## Gallus gallus RPS12 Small ribosomal subunit protein eS12 [P84175]

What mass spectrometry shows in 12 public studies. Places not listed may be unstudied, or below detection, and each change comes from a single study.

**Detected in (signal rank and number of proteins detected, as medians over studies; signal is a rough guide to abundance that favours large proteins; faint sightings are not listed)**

- midbrain  rank 88 of 5800 (1 study)
- chondrogenic micromass culture  rank 100 of 5900 (1 study)
- brain  rank 190 of 6300 (1 study)
- DT40 cells  rank 190 of 5100 (2 studies, 120 to 260)
- liver  rank 180 of 3300 (2 studies, 140 to 220)
- skeletal muscle  rank 110 of 1000 (1 study)
- DF-1 cells (Gallus gallus with Infectious bursal disease virus)  rank 250 of 2900 (1 study)
- DF-1 cells  rank 460 of 2800 (1 study)
- bursa of Fabricius (Gallus gallus with Reticuloendotheliosis virus)  rank 920 of 5600 (1 study)
- breast muscle  rank 440 of 1300 (1 study)
- embryonic fibroblasts  rank 610 of 2300 (1 study)
- egg tooth  rank 620 of 1400 (1 study)
- upper beak epithelium  rank 640 of 1500 (1 study)

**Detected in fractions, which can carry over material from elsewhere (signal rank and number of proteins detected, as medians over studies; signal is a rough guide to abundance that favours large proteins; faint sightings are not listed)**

- DT40 cells, chromatin  rank 880 of 4200 (1 study)